Syt5 – Synaptotagmin-5, Mus musculus

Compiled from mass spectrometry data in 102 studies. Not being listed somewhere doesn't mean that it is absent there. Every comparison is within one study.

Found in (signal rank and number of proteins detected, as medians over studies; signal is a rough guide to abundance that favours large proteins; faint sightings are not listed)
- cone photoreceptors: #210 of 1100 (1 study)
- nucleus accumbens: #580 of 3400 (2 studies, 360 to 800)
- rod photoreceptors: #540 of 1100 (1 study)
- retina: #1300 of 5300 (4 studies, 79 to 3600)
- hippocampal neurons: #1900 of 7300 (2 studies, 850 to 2900)
- MIN6 cells: #2100 of 8300 (1 study)
- hypothalamus: #1800 of 6000 (7 studies, 260 to 2400)
- late 2-cell embryo: #1700 of 5200 (2 studies, 340 to 3100)
- MII oocytes: #1800 of 5200 (2 studies, 280 to 3300)
- cortical neurons: #2000 of 6000 (5 studies, 1500 to 3000)
- primary neurons: #2500 of 9200 (1 study)
- late 1-cell embryo: #2000 of 5200 (2 studies, 320 to 3600)
- pancreatic islets: #2600 of 7200 (4 studies, 1600 to 3700)
- striatum: #2400 of 6100 (6 studies, 450 to 3300)
- hippocampus: #2300 of 5300 (21 studies, middle half 1200 to 2900)
- frontal cortex: #2400 of 5400 (2 studies, 2100 to 2800)
- thalamus: #3200 of 8800 (1 study)
- cultured hippocampal neurons: #2400 of 4400 (1 study)
- mini-oocytes: #3000 of 6000 (1 study)
- prefrontal cortex: #3000 of 6200 (3 studies, 2500 to 3300)
- brain: #3000 of 6000 (25 studies, middle half 2100 to 3900)
- full-grown oocytes: #2600 of 4200 (1 study)
- cerebral cortex: #3300 of 6600 (7 studies, 1300 to 4800)
- cortex: #3100 of 5400 (2 studies, 2600 to 3600)
- midbrain: #3100 of 5100 (1 study)
- cerebellum: #3500 of 6000 (3 studies, 1200 to 4300)
- sciatic nerve: #3500 of 5800 (2 studies, 3100 to 3900)
- microglia: #4600 of 8000 (2 studies, 3900 to 5300)
- kidney: #6800 of 11000 (1 study)

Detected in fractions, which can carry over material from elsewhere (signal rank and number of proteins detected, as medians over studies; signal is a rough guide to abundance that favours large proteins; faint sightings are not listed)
- hippocampus, P2 membrane fraction: #100 of 2900 (1 study)
- hippocampus, synaptosomes: #160 of 4000 (2 studies, 120 to 190)
- brain, myelin: #66 of 530 (2 studies, 44 to 89)
- striatum, synaptosomes: #340 of 7800 (1 study)

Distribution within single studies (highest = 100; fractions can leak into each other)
- MII oocytes 100, 4-cell embryo 98, late 1-cell embryo 95, late 2-cell embryo 80, down to blastocyst 28
- brain 100, liver 23, kidney 17
- frontal cortex 100, tectum 79, striatum 77, hippocampus 76, down to cerebellum 24

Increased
- postnatal day 10 vs day 5 [oocytes isolated from mouse ovaries]: 2.4× (n=6)

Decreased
- 8-cell embryo vs 4-cell embryo [mouse oocytes and preimplantation embryos]: 1.9× (n=3)

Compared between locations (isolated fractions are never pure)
- brain capillary fraction vs whole brain lysate [Mus musculus]: 3× lower (n=4)
- cerebellum vs frontal cortex [Mus musculus]: 4× lower (n=8)
- kidney vs brain [Mus musculus]: 5.9× lower (n=2)
- liver vs brain [Mus musculus]: 4.3× lower (n=2)